## Drosophila melanogaster 3-hydroxy-3-methylglutaryl coenzyme A synthase (Hmgs)

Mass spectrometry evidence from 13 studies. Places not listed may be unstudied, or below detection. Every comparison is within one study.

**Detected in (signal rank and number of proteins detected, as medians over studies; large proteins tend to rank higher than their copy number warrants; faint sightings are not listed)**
- S2R+ cells — rank 690 of 4200 (1 study)
- S2 cells — rank 680 of 1400 (1 study)
- S2 cells (Drosophila melanogaster with Cricket paralysis virus) — rank 710 of 1400 (1 study)
- whole body — rank 1400 of 4900 (2 studies, 1300 to 1500)
- midgut — rank 1200 of 2400 (1 study)
- head — rank 1900 of 5300 (3 studies, 1800 to 2100)
- testis — rank 2400 of 5700 (1 study)
- larva — rank 2400 of 5100 (2 studies, 1700 to 3100)
- prepupa — rank 3000 of 6900 (1 study)

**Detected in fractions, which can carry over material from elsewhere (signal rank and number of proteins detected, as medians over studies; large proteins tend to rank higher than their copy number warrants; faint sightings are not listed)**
- L2-4 cells, cytoplasm — rank 470 of 3300 (1 study)
- L2-4 cells, membranes — rank 870 of 3900 (1 study)

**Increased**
- POLγ exonuclease-deficient mtDNA mutator vs tamas wild-type control — fat body of third instar Drosophila melanogaster larvae — 1.7x (n=4)
- P. entomophila infection (16 h) vs uninfected — dissected guts of adult male Drosophila melanogaster — 1.8x (n=5)
- P. entomophila infection (16 h) vs uninfected — dissected guts of adult female Drosophila melanogaster — 2.4x (n=5)

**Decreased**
- salm knockdown vs wild type — indirect flight muscles of adult Drosophila melanogaster — 2.4x (n=2)

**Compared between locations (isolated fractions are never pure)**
- jump muscle vs flight muscle — Drosophila melanogaster — 4x lower (n=2)